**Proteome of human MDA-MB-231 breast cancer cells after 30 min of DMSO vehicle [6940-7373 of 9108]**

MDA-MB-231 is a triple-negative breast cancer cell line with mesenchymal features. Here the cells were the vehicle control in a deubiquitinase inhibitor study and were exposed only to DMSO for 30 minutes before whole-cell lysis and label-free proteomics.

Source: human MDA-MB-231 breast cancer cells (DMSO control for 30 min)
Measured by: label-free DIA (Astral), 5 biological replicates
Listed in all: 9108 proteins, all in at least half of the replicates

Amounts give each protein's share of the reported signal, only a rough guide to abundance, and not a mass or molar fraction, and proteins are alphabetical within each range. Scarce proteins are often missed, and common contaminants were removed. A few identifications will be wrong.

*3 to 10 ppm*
ABRAXAS1, BRCA1-A complex subunit Abraxas 1 [Q6UWZ7]
ADAMTS15, A disintegrin and metalloproteinase with thrombospondin motifs 15 [Q8TE58]
ADRB2, Beta-2 adrenergic receptor [P07550]
AFG1L, AFG1-like ATPase [Q8WV93]
ALDH3A1, Aldehyde dehydrogenase, dimeric NADP-preferring [P30838]
AMACR, Alpha-methylacyl-CoA racemase [Q9UHK6]
AMY1B/AMY1C/AMY1A/…, Alpha-amylase 1B [P0DTE7]
AP1S3, AP-1 complex subunit sigma-3 [Q96PC3]
AP5M1, AP-5 complex subunit mu-1 [Q9H0R1]
APOBEC3G, DNA dC->dU-editing enzyme APOBEC-3G [Q9HC16]
ARHGAP11A, Rho GTPase-activating protein 11A [Q6P4F7]
ARID5B, AT-rich interactive domain-containing protein 5B [Q14865]
ARL15, ADP-ribosylation factor-like protein 15 [Q9NXU5]
ARL6, ADP-ribosylation factor-like protein 6 [Q9H0F7]
ASH1L, Histone-lysine N-methyltransferase ASH1L [Q9NR48]
ATAD5, ATPase family AAA domain-containing protein 5 [Q96QE3]
ATAT1, Alpha-tubulin N-acetyltransferase 1 [Q5SQI0]
ATP10D, Phospholipid-transporting ATPase VD [Q9P241]
ATRN, Attractin [O75882]
ATXN7, Ataxin-7 [O15265]
B3GALT6, Beta-1,3-galactosyltransferase 6 [Q96L58]
BCAS3, BCAS3 microtubule associated cell migration factor [Q9H6U6]
BICC1, Protein bicaudal C homolog 1 [Q9H694]
BICRA, BRD4-interacting chromatin-remodeling complex-associated protein [Q9NZM4]
BMP4, Bone morphogenetic protein 4 [P12644]
BMPR1A, Bone morphogenetic protein receptor type-1A [P36894]
BMPR2, Bone morphogenetic protein receptor type-2 [Q13873]
BRPF1, Peregrin [P55201]
BTBD1, BTB/POZ domain-containing protein 1 [Q9H0C5]
BTD, Biotinidase [P43251]
C1orf226, Uncharacterized protein C1orf226 [A1L170]
C4orf33, UPF0462 protein C4orf33 [Q8N1A6]
CA2, Carbonic anhydrase 2 [P00918]
CARD8, Caspase recruitment domain-containing protein 8 [Q9Y2G2]
CBLB, E3 ubiquitin-protein ligase CBL-B [Q13191]
CCDC8, Coiled-coil domain-containing protein 8 [Q9H0W5]
CCDC85B, Coiled-coil domain-containing protein 85B [Q15834]
CCNC, Cyclin-C [P24863]
CCSAP, Centriole, cilia and spindle-associated protein [Q6IQ19]
CCSER2, Serine-rich coiled-coil domain-containing protein 2 [Q9H7U1]
CDC25C, M-phase inducer phosphatase 3 [P30307]
CDC7, Cell division cycle 7-related protein kinase [O00311]
CDKN1B, Cyclin-dependent kinase inhibitor 1B [P46527]
CENPI, Centromere protein I [Q92674]
CEP20, Centrosomal protein 20 [Q96NB1]
CEP72, Centrosomal protein of 72 kDa [Q9P209]
CERS5, Ceramide synthase 5 [Q8N5B7]
CGN, Cingulin [Q9P2M7]
CHCHD7, Coiled-coil-helix-coiled-coil-helix domain-containing protein 7 [Q9BUK0]
CKMT1A, Creatine kinase U-type, mitochondrial [P12532]
CLCN4, H(+)/Cl(-) exchange transporter 4 [P51793]
CLMP, CXADR-like membrane protein [Q9H6B4]
CNNM4, Metal transporter CNNM4 [Q6P4Q7]
CNOT6L, CCR4-NOT transcription complex subunit 6-like [Q96LI5]
COMP, Cartilage oligomeric matrix protein [P49747]
COQ5, 2-methoxy-6-polyprenyl-1,4-benzoquinol methylase, mitochondrial [Q5HYK3]
COQ8A, Atypical kinase COQ8A, mitochondrial [Q8NI60]
COQ8B, Atypical kinase COQ8B, mitochondrial [Q96D53]
CROCC, Rootletin [Q5TZA2]
CTBS, Di-N-acetylchitobiase [Q01459]
CTC1, CST complex subunit CTC1 [Q2NKJ3]
CYLD, Ubiquitin carboxyl-terminal hydrolase CYLD [Q9NQC7]
CYP27A1, Sterol 26-hydroxylase, mitochondrial [Q02318]
DENND1A, DENN domain-containing protein 1A [Q8TEH3]
DGKA, Diacylglycerol kinase alpha [P23743]
DHDDS, Dehydrodolichyl diphosphate synthase complex subunit DHDDS [Q86SQ9]
DHRS13, Dehydrogenase/reductase SDR family member 13 [Q6UX07]
DNAJC25, DnaJ homolog subfamily C member 25 [Q9H1X3]
DUS1L, tRNA-dihydrouridine(16/17) synthase [NAD(P)(+)]-like [Q6P1R4]
E2F3, Transcription factor E2F3 [O00716]
EDNRB, Endothelin receptor type B [P24530]
EEIG2, EEIG family member 2 [Q5T8I3]
EEPD1, Endonuclease/exonuclease/phosphatase family domain-containing protein 1 [Q7L9B9]
ENC1, Ectoderm-neural cortex protein 1 [O14682]
EPC2, Enhancer of polycomb homolog 2 [Q52LR7]
EPPK1, Epiplakin [P58107]
ERAP2, Endoplasmic reticulum aminopeptidase 2 [Q6P179]
ETNK1, Ethanolamine kinase 1 [Q9HBU6]
EXOG, Nuclease EXOG, mitochondrial [Q9Y2C4]
EYA3, Protein phosphatase EYA3 [Q99504]
FAM174A, Membrane protein FAM174A [Q8TBP5]
FAM234B, Protein FAM234B [A2RU67]
FANCA, Fanconi anemia group A protein [O15360]
FANCD2, Fanconi anemia group D2 protein [Q9BXW9]
FBH1, F-box DNA helicase 1 [Q8NFZ0]
FBXL6, F-box/LRR-repeat protein 6 [Q8N531]
FCHSD2, F-BAR and double SH3 domains protein 2 [O94868]
FERRY3, Ferry endosomal RAB5 effector complex subunit 3 [Q9NQ89]
FSAF1, 40S small subunit processome assembly factor 1 [Q8NDD1]
FYTTD1, UAP56-interacting factor [Q96QD9]
GABARAPL1, Gamma-aminobutyric acid receptor-associated protein-like 1 [Q9H0R8]
GBP3, Guanylate-binding protein 3 [Q9H0R5]
GDPGP1, GDP-D-glucose phosphorylase 1 [Q6ZNW5]
GGT1, Glutathione hydrolase 1 proenzyme [P19440]
GID4, Glucose-induced degradation protein 4 homolog [Q8IVV7]
GNPTG, N-acetylglucosamine-1-phosphotransferase subunit gamma [Q9UJJ9]
GRAMD1A, Protein Aster-A [Q96CP6]
GRB7, Growth factor receptor-bound protein 7 [Q14451]
GTPBP2, GTP-binding protein 2 [Q9BX10]
GZF1, GDNF-inducible zinc finger protein 1 [Q9H116]
HACE1, E3 ubiquitin-protein ligase HACE1 [Q8IYU2]
HIRA, Protein HIRA [P54198]
HIRIP3, HIRA-interacting protein 3 [Q9BW71]
HSP90AA4P, Putative heat shock protein HSP 90-alpha A4 [Q58FG1]
IDS, Iduronate 2-sulfatase [P22304]
IFT122, Intraflagellar transport protein 122 homolog [Q9HBG6]
IFT57, Intraflagellar transport protein 57 homolog [Q9NWB7]
INO80, Chromatin-remodeling ATPase INO80 [Q9ULG1]
INPP5E, Phosphatidylinositol polyphosphate 5-phosphatase type IV [Q9NRR6]
IRF9, Interferon regulatory factor 9 [Q00978]
ISG20L2, Interferon-stimulated 20 kDa exonuclease-like 2 [Q9H9L3]
ISYNA1, Inositol-3-phosphate synthase 1 [Q9NPH2]
ITGA1, Integrin alpha-1 [P56199]
ITGB3BP, Centromere protein R [Q13352]
JADE1, Protein Jade-1 [Q6IE81]
KANSL1, KAT8 regulatory NSL complex subunit 1 [Q7Z3B3]
KATNBL1, KATNB1-like protein 1 [Q9H079]
KDM8, Bifunctional peptidase and arginyl-hydroxylase JMJD5 [Q8N371]
KHNYN, Protein KHNYN [O15037]
KMT2C, Histone-lysine N-methyltransferase 2C [Q8NEZ4]
LARP6, La-related protein 6 [Q9BRS8]
LETMD1, LETM1 domain-containing protein 1 [Q6P1Q0]
LMTK2, Serine/threonine-protein kinase LMTK2 [Q8IWU2]
LRP5, Low-density lipoprotein receptor-related protein 5 [O75197]
LRRC15, Leucine-rich repeat-containing protein 15 [Q8TF66]
LRRC8D, Volume-regulated anion channel subunit LRRC8D [Q7L1W4]
MAST2, Microtubule-associated serine/threonine-protein kinase 2 [Q6P0Q8]
MBIP, MAP3K12-binding inhibitory protein 1 [Q9NS73]
MBTPS1, Membrane-bound transcription factor site-1 protease [Q14703]
MCEE, Methylmalonyl-CoA epimerase, mitochondrial [Q96PE7]
MCUR1, Mitochondrial calcium uniporter regulator 1 [Q96AQ8]
MED13, Mediator of RNA polymerase II transcription subunit 13 [Q9UHV7]
METAP1D, Methionine aminopeptidase 1D, mitochondrial [Q6UB28]
METTL15, 12S rRNA N(4)-cytidine methyltransferase METTL15 [A6NJ78]
MGMT, Methylated-DNA--protein-cysteine methyltransferase [P16455]
MILR1, Allergin-1 [Q7Z6M3]
MINDY2, Ubiquitin carboxyl-terminal hydrolase MINDY-2 [Q8NBR6]
MMACHC, Cyanocobalamin reductase / alkylcobalamin dealkylase [Q9Y4U1]
MTG2, Mitochondrial ribosome-associated GTPase 2 [Q9H4K7]
MTNAP1, Mitochondrial nucleoid-associated protein 1 [Q9BSJ5]
MXRA8, Matrix remodeling-associated protein 8 [Q9BRK3]
MYO1D, Unconventional myosin-Id [O94832]
NAGPA, N-acetylglucosamine-1-phosphodiester alpha-N-acetylglucosaminidase [Q9UK23]
NARF, Nuclear prelamin A recognition factor [Q9UHQ1]
NBDY, Negative regulator of P-body association [A0A0U1RRE5]
NCKAP5L, Nck-associated protein 5-like [Q9HCH0]
NEO1, Neogenin [Q92859]
NFIA, Nuclear factor 1 A-type [Q12857]
NIPAL3, NIPA-like protein 3 [Q6P499]
NRBP2, Nuclear receptor-binding protein 2 [Q9NSY0]
NSMAF, Protein FAN [Q92636]
NUDT12, NAD-capped RNA hydrolase NUDT12 [Q9BQG2]
OFD1, Centriole and centriolar satellite protein OFD1 [O75665]
OGN, Mimecan [P20774]
PABIR1, PPP2R1A-PPP2R2A-interacting phosphatase regulator 1 [Q96E09]
PANK3, Pantothenate kinase 3 [Q9H999]
PATZ1, POZ-, AT hook-, and zinc finger-containing protein 1 [Q9HBE1]
PCDH1, Protocadherin-1 [Q08174]
PEX1, Peroxisomal ATPase PEX1 [O43933]
PHF19, PHD finger protein 19 [Q5T6S3]
PIAS3, E3 SUMO-protein ligase PIAS3 [Q9Y6X2]
PIGO, GPI ethanolamine phosphate transferase 3, catalytic subunit [Q8TEQ8]
PITPNM1, Membrane-associated phosphatidylinositol transfer protein 1 [O00562]
PKN3, Serine/threonine-protein kinase N3 [Q6P5Z2]
PLEKHA1, Pleckstrin homology domain-containing family A member 1 [Q9HB21]
PNMA1, Paraneoplastic antigen Ma1 [Q8ND90]
POT1, Protection of telomeres protein 1 [Q9NUX5]
PRELID1, PRELI domain-containing protein 1, mitochondrial [Q9Y255]
PXMP2, Peroxisomal membrane protein 2 [Q9NR77]
QRSL1, Glutamyl-tRNA(Gln) amidotransferase subunit A, mitochondrial [Q9H0R6]
R3HCC1L, Coiled-coil domain-containing protein R3HCC1L [Q7Z5L2]
RAB20, Ras-related protein Rab-20 [Q9NX57]
RAD54B, DNA repair and recombination protein RAD54B [Q9Y620]
RAD54L2, Helicase ARIP4 [Q9Y4B4]
RBM45, RNA-binding protein 45 [Q8IUH3]
RBPMS, RNA-binding protein with multiple splicing [Q93062]
RC3H1, Roquin-1 [Q5TC82]
RHBDD1, Rhomboid-related protein 4 [Q8TEB9]
RNF168, E3 ubiquitin-protein ligase RNF168 [Q8IYW5]
RNF187, E3 ubiquitin-protein ligase RNF187 [Q5TA31]
RUFY3, Protein RUFY3 [Q7L099]
RWDD2B, RWD domain-containing protein 2B [P57060]
SCAP, Sterol regulatory element-binding protein cleavage-activating protein [Q12770]
SCAPER, S phase cyclin A-associated protein in the endoplasmic reticulum [Q9BY12]
SCML2, Sex comb on midleg-like protein 2 [Q9UQR0]
SEC61A2, Protein transport protein Sec61 subunit alpha isoform 2 [Q9H9S3]
SECTM1, Secreted and transmembrane protein 1 [Q8WVN6]
SELENOK, Selenoprotein K [Q9Y6D0]
SELENOT, Thioredoxin reductase-like selenoprotein T [P62341]
SENP6, Sentrin-specific protease 6 [Q9GZR1]
SESN2, Sestrin-2 [P58004]
SEZ6L2, Seizure 6-like protein 2 [Q6UXD5]
SHROOM1, Protein Shroom1 [Q2M3G4]
SKP2, S-phase kinase-associated protein 2 [Q13309]
SLC20A2, Sodium-dependent phosphate transporter 2 [Q08357]
SLC30A6, Zinc transporter 6 [Q6NXT4]
SLC35B4, Nucleotide sugar transporter SLC35B4 [Q969S0]
SLC6A6, Sodium- and chloride-dependent taurine transporter [P31641]
SLIT2, Slit homolog 2 protein [O94813]
SMCR8, Guanine nucleotide exchange protein SMCR8 [Q8TEV9]
SMIM26, Small integral membrane protein 26 [A0A096LP01]
SSX2IP, Afadin- and alpha-actinin-binding protein [Q9Y2D8]
STEAP1, STEAP1 protein [Q9UHE8]
STX1A, Syntaxin-1A [Q16623]
SULT1A1, Sulfotransferase 1A1 [P50225]
SUPT7L, STAGA complex 65 subunit gamma [O94864]
SVBP, Small vasohibin-binding protein [Q8N300]
TAF1A, TATA box-binding protein-associated factor RNA polymerase I subunit A [Q15573]
TAF9, Transcription initiation factor TFIID subunit 9 [Q16594]
TAGLN3, Transgelin-3 [Q9UI15]
TANGO2, Transport and Golgi organization protein 2 homolog [Q6ICL3]
TAPT1, Transmembrane anterior posterior transformation protein 1 homolog [Q6NXT6]
TCAF2, TRPM8 channel-associated factor 2 [A6NFQ2]
TDG, G/T mismatch-specific thymine DNA glycosylase [Q13569]
TFEB, Transcription factor EB [P19484]
TGS1, Trimethylguanosine synthase [Q96RS0]
THAP4, Peroxynitrite isomerase THAP4 [Q8WY91]
THEM4, Acyl-coenzyme A thioesterase THEM4 [Q5T1C6]
TICRR, Treslin [Q7Z2Z1]
TLCD4, TLC domain-containing protein 4 [Q96MV1]
TLK1, Serine/threonine-protein kinase tousled-like 1 [Q9UKI8]
TM7SF3, Transmembrane 7 superfamily member 3 [Q9NS93]
TMEM185B, Transmembrane protein 185B [Q9H7F4]
TMEM9B, Transmembrane protein 9B [Q9NQ34]
TNIK, TRAF2 and NCK-interacting protein kinase [Q9UKE5]
TNIP2, TNFAIP3-interacting protein 2 [Q8NFZ5]
TNS4, Tensin-4 [Q8IZW8]
TOPBP1, DNA topoisomerase 2-binding protein 1 [Q92547]
TPST1, Protein-tyrosine sulfotransferase 1 [O60507]
TREX1, Three-prime repair exonuclease 1 [Q9NSU2]
TRIM36, E3 ubiquitin-protein ligase TRIM36 [Q9NQ86]
TRNAU1AP, tRNA selenocysteine 1-associated protein 1 [Q9NX07]
TRPS1, Zinc finger transcription factor Trps1 [Q9UHF7]
TTC8, Tetratricopeptide repeat protein 8 [Q8TAM2]
UBE2J2, Ubiquitin-conjugating enzyme E2 J2 [Q8N2K1]
UNC119, Protein unc-119 homolog A [Q13432]
UQCC4, Ubiquinol-cytochrome c reductase complex assembly factor 4 [Q4G0I0]
VGLL4, Transcription cofactor vestigial-like protein 4 [Q14135]
VPS54, Vacuolar protein sorting-associated protein 54 [Q9P1Q0]
VRK3, Serine/threonine-protein kinase VRK3 [Q8IV63]
XAGE1A, X antigen family member 1 [Q9HD64]
YJU2B, Probable splicing factor YJU2B [P13994]
ZBTB4, Zinc finger and BTB domain-containing protein 4 [Q9P1Z0]
ZBTB9, Zinc finger and BTB domain-containing protein 9 [Q96C00]
ZDHHC6, Palmitoyltransferase ZDHHC6 [Q9H6R6]
ZFX, Zinc finger X-chromosomal protein [P17010]
ZNF106, Zinc finger protein 106 [Q9H2Y7]
ZNF395, Zinc finger protein 395 [Q9H8N7]
ZNF618, Zinc finger protein 618 [Q5T7W0]
ZNF806, Zinc finger protein 806 [P0C7X5]
ZNHIT3, Zinc finger HIT domain-containing protein 3 [Q15649]

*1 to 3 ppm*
ABCB1, ATP-dependent translocase ABCB1 [P08183]
ACVR1, Activin receptor type-1 [Q04771]
ADCY9, Adenylate cyclase type 9 [O60503]
ALDH3B1, Aldehyde dehydrogenase family 3 member B1 [P43353]
ALG10B, Dol-P-Glc:Glc(2)Man(9)GlcNAc(2)-PP-Dol alpha-1,2-glucosyltransferase [Q5I7T1]
AMBRA1, Activating molecule in BECN1-regulated autophagy protein 1 [Q9C0C7]
AMMECR1, Nuclear protein AMMECR1 [Q9Y4X0]
ANKRD40, Ankyrin repeat domain-containing protein 40 [Q6AI12]
ARFGEF3, Brefeldin A-inhibited guanine nucleotide-exchange protein 3 [Q5TH69]
ARHGAP19, Rho GTPase-activating protein 19 [Q14CB8]
ARL13B, ADP-ribosylation factor-like protein 13B [Q3SXY8]
ARRDC1, Arrestin domain-containing protein 1 [Q8N5I2]
ATXN1L, Ataxin-1-like [P0C7T5]
ATXN7L3, Ataxin-7-like protein 3 [Q14CW9]
BACE2, Beta-secretase 2 [Q9Y5Z0]
BCL2L2, Bcl-2-like protein 2 [Q92843]
BCL7A, B-cell CLL/lymphoma 7 protein family member A [Q4VC05]
BCL9, B-cell CLL/lymphoma 9 protein [O00512]
BICD1, Protein bicaudal D homolog 1 [Q96G01]
BLZF1, Golgin-45 [Q9H2G9]
BRMS1L, Breast cancer metastasis-suppressor 1-like protein [Q5PSV4]
C2orf68, UPF0561 protein C2orf68 [Q2NKX9]
C6orf89, Bombesin receptor-activated protein C6orf89 [Q6UWU4]
CADM4, Cell adhesion molecule 4 [Q8NFZ8]
CASP1, Caspase-1 [P29466]
CASP10, Caspase-10 [Q92851]
CASP9, Caspase-9 [P55211]
CCDC149, Coiled-coil domain-containing protein 149 [Q6ZUS6]
CCDC174, Coiled-coil domain-containing protein 174 [Q6PII3]
CCDC28A, Coiled-coil domain-containing protein 28A [Q8IWP9]
CCDC66, Coiled-coil domain-containing protein 66 [A2RUB6]
CENPS, Centromere protein S [Q8N2Z9]
CHST3, Carbohydrate sulfotransferase 3 [Q7LGC8]
CLIP4, CAP-Gly domain-containing linker protein 4 [Q8N3C7]
CLUAP1, Clusterin-associated protein 1 [Q96AJ1]
COL9A2, Collagen alpha-2(IX) chain [Q14055]
COQ7, NADPH-dependent 3-demethoxyubiquinone 3-hydroxylase, mitochondrial [Q99807]
CPM, Carboxypeptidase M [P14384]
CREB3L2, Cyclic AMP-responsive element-binding protein 3-like protein 2 [Q70SY1]
CREBBP, CREB-binding protein [Q92793]
CSGALNACT2, Chondroitin sulfate N-acetylgalactosaminyltransferase 2 [Q8N6G5]
CSNK1G2, Casein kinase I isoform gamma-2 [P78368]
CSRP3, Cysteine and glycine-rich protein 3 [P50461]
DENND4A, C-myc promoter-binding protein [Q7Z401]
DENND4B, DENN domain-containing protein 4B [O75064]
DGKQ, Diacylglycerol kinase theta [P52824]
DIP2C, Disco-interacting protein 2 homolog C [Q9Y2E4]
DPH1, 2-(3-amino-3-carboxypropyl)histidine synthase subunit 1 [Q9BZG8]
EFEMP1, EGF-containing fibulin-like extracellular matrix protein 1 [Q12805]
EIF2AK1, Eukaryotic translation initiation factor 2-alpha kinase 1 [Q9BQI3]
EIF2AK3, Eukaryotic translation initiation factor 2-alpha kinase 3 [Q9NZJ5]
ENTPD6, Ectonucleoside triphosphate diphosphohydrolase 6 [O75354]
ESCO2, N-acetyltransferase ESCO2 [Q56NI9]
FAM168A, Protein FAM168A [Q92567]
FBXL17, F-box/LRR-repeat protein 17 [Q9UF56]
FGD6, FYVE, RhoGEF and PH domain-containing protein 6 [Q6ZV73]
FGFR1, Fibroblast growth factor receptor 1 [P11362]
FHIP2B, FHF complex subunit HOOK-interacting protein 2B [Q86V87]
GABPB1, GA-binding protein subunit beta-1 [Q06547]
GALNS, N-acetylgalactosamine-6-sulfatase [P34059]
GDAP1, Ganglioside-induced differentiation-associated protein 1 [Q8TB36]
GPBP1L1, Vasculin-like protein 1 [Q9HC44]
GPN2, GPN-loop GTPase 2 [Q9H9Y4]
GPRIN1, G protein-regulated inducer of neurite outgrowth 1 [Q7Z2K8]
GRPEL2, GrpE protein homolog 2, mitochondrial [Q8TAA5]
HCFC2, Host cell factor 2 [Q9Y5Z7]
HEXIM2, Protein HEXIM2 [Q96MH2]
HMMR, Hyaluronan mediated motility receptor [O75330]
ING4, Inhibitor of growth protein 4 [Q9UNL4]
ITFG2, KICSTOR complex protein ITFG2 [Q969R8]
JAG1, Protein jagged-1 [P78504]
JOSD1, Josephin-1 [Q15040]
JRKL, Jerky protein homolog-like [Q9Y4A0]
KANSL2, KAT8 regulatory NSL complex subunit 2 [Q9H9L4]
KAT5, Histone acetyltransferase KAT5 [Q92993]
KCTD21, BTB/POZ domain-containing protein KCTD21 [Q4G0X4]
KHK, Ketohexokinase [P50053]
KIFC3, Kinesin-like protein KIFC3 [Q9BVG8]
L1RE1, LINE-1 retrotransposable element ORF1 protein [Q9UN81]
LDB1, LIM domain-binding protein 1 [Q86U70]
LEPROTL1, Leptin receptor overlapping transcript-like 1 [O95214]
LIMK2, LIM domain kinase 2 [P53671]
LIN37, Protein lin-37 homolog [Q96GY3]
LMBR1, Limb region 1 protein homolog [Q8WVP7]
LPAR1, Lysophosphatidic acid receptor 1 [Q92633]
LRR1, Leucine-rich repeat protein 1 [Q96L50]
LZTR1, Leucine-zipper-like transcriptional regulator 1 [Q8N653]
MAGI3, Membrane-associated guanylate kinase, WW and PDZ domain-containing protein 3 [Q5TCQ9]
MANEA, Glycoprotein endo-alpha-1,2-mannosidase [Q5SRI9]
MAP2K5, Dual specificity mitogen-activated protein kinase kinase 5 [Q13163]
MAPKAPK5, MAP kinase-activated protein kinase 5 [Q8IW41]
MARCHF6, E3 ubiquitin-protein ligase MARCHF6 [O60337]
MATN2, Matrilin-2 [O00339]
MED13L, Mediator of RNA polymerase II transcription subunit 13-like [Q71F56]
MPP7, MAGUK p55 subfamily member 7 [Q5T2T1]
MTF2, Metal-response element-binding transcription factor 2 [Q9Y483]
MTFMT, Methionyl-tRNA formyltransferase, mitochondrial [Q96DP5]
MTFR1, Mitochondrial fission regulator 1 [Q15390]
MTURN, Maturin [Q8N3F0]
MYORG, Myogenesis-regulating glycosidase [Q6NSJ0]
NAV2, Neuron navigator 2 [Q8IVL1]
NBPF1, NBPF family member NBPF1 [Q3BBV0]
NDEL1, Nuclear distribution protein nudE-like 1 [Q9GZM8]
NEK4, Serine/threonine-protein kinase Nek4 [P51957]
NFIB, Nuclear factor 1 B-type [O00712]
NKIRAS1, NF-kappa-B inhibitor-interacting Ras-like protein 1 [Q9NYS0]
NUAK1, NUAK family SNF1-like kinase 1 [O60285]
NUFIP1, FMR1-interacting protein NUFIP1 [Q9UHK0]
NUS1, Dehydrodolichyl diphosphate synthase complex subunit NUS1 [Q96E22]
OXLD1, Oxidoreductase-like domain-containing protein 1 [Q5BKU9]
PACS2, Phosphofurin acidic cluster sorting protein 2 [Q86VP3]
PAK6, Serine/threonine-protein kinase PAK 6 [Q9NQU5]
PCGF6, Polycomb group RING finger protein 6 [Q9BYE7]
PCNX3, Pecanex-like protein 3 [Q9H6A9]
PDCD7, Programmed cell death protein 7 [Q8N8D1]
PHF20, PHD finger protein 20 [Q9BVI0]
PIAS1, E3 SUMO-protein ligase PIAS1 [O75925]
PICK1, PRKCA-binding protein [Q9NRD5]
PLEKHA3, Pleckstrin homology domain-containing family A member 3 [Q9HB20]
PMS2CL, Protein PMS2CL [Q68D20]
PNKD, Probable thioesterase PNKD [Q8N490]
POC5, Centrosomal protein POC5 [Q8NA72]
POLR3H, DNA-directed RNA polymerase III subunit RPC8 [Q9Y535]
PPP1R13B, Apoptosis-stimulating of p53 protein 1 [Q96KQ4]
PPT2, Lysosomal thioesterase PPT2 [Q9UMR5]
PYROXD1, Pyridine nucleotide-disulfide oxidoreductase domain-containing protein 1 [Q8WU10]
RASSF1, Ras association domain-containing protein 1 [Q9NS23]
RIN3, Ras and Rab interactor 3 [Q8TB24]
RMND1, Required for meiotic nuclear division protein 1 homolog [Q9NWS8]
RNASEH1, Ribonuclease H1 [O60930]
RNF121, E3 ubiquitin ligase RNF121 [Q9H920]
RNFT1, E3 ubiquitin-protein ligase RNFT1 [Q5M7Z0]
RTTN, Rotatin [Q86VV8]
SCNM1, Sodium channel modifier 1 [Q9BWG6]
SDHAF3, Succinate dehydrogenase assembly factor 3, mitochondrial [Q9NRP4]
SELENOO, Protein adenylyltransferase SelO, mitochondrial [Q9BVL4]
SENP1, Sentrin-specific protease 1 [Q9P0U3]
SENP5, Sentrin-specific protease 5 [Q96HI0]
SERAC1, Protein SERAC1 [Q96JX3]
SERGEF, Secretion-regulating guanine nucleotide exchange factor [Q9UGK8]
SH2D3A, SH2 domain-containing protein 3A [Q9BRG2]
SIX1, Homeobox protein SIX1 [Q15475]
SLC25A19, Mitochondrial thiamine pyrophosphate carrier [Q9HC21]
SLC27A3, Long-chain fatty acid transport protein 3 [Q5K4L6]
SNX19, Sorting nexin-19 [Q92543]
SPATA33, Spermatogenesis-associated protein 33 [Q96N06]
SPIN2B, Spindlin-2B [Q9BPZ2]
SPOP, Speckle-type POZ protein [O43791]
SREK1IP1, Protein SREK1IP1 [Q8N9Q2]
STIL, SCL-interrupting locus protein [Q15468]
STS, Steryl-sulfatase [P08842]
TAF12, Transcription initiation factor TFIID subunit 12 [Q16514]
TBC1D12, TBC1 domain family member 12 [O60347]
TCEA2, Transcription elongation factor A protein 2 [Q15560]
TENM3, Teneurin-3 [Q9P273]
TEPSIN, AP-4 complex accessory subunit Tepsin [Q96N21]
TFPI, Tissue factor pathway inhibitor [P10646]
THTPA, Thiamine-triphosphatase [Q9BU02]
THUMPD2, U6 snRNA (guanine-N(2))-methyltransferase THUMPD2 [Q9BTF0]
TMEM120B, Transmembrane protein 120B [A0PK00]
TMEM208, Transmembrane protein 208 [Q9BTX3]
TRIM14, Tripartite motif-containing protein 14 [Q14142]
TRIM22, E3 ubiquitin-protein ligase TRIM22 [Q8IYM9]
TRMO, tRNA (adenine(37)-N6)-methyltransferase [Q9BU70]
TTC31, Tetratricopeptide repeat protein 31 [Q49AM3]
TTC39B, Tetratricopeptide repeat protein 39B [Q5VTQ0]
TULP3, Tubby-related protein 3 [O75386]
TWNK, Twinkle mtDNA helicase [Q96RR1]
TXNL4B, Thioredoxin-like protein 4B [Q9NX01]
ULBP3, UL16-binding protein 3 [Q9BZM4]
USP30, Ubiquitin carboxyl-terminal hydrolase 30 [Q70CQ3]
USP46, Ubiquitin carboxyl-terminal hydrolase 46 [P62068]
VASN, Vasorin [Q6EMK4]
WDR25, WD repeat-containing protein 25 [Q64LD2]
YOD1, Ubiquitin thioesterase OTU1 [Q5VVQ6]
ZBTB21, Zinc finger and BTB domain-containing protein 21 [Q9ULJ3]
ZFYVE9, Zinc finger FYVE domain-containing protein 9 [O95405]
ZKSCAN4, Zinc finger protein with KRAB and SCAN domains 4 [Q969J2]
ZNF131, Zinc finger protein 131 [P52739]
ZNF384, Zinc finger protein 384 [Q8TF68]
ZNF574, Zinc finger protein 574 [Q6ZN55]
ZNF740, Zinc finger protein 740 [Q8NDX6]
ZNHIT1, Zinc finger HIT domain-containing protein 1 [O43257]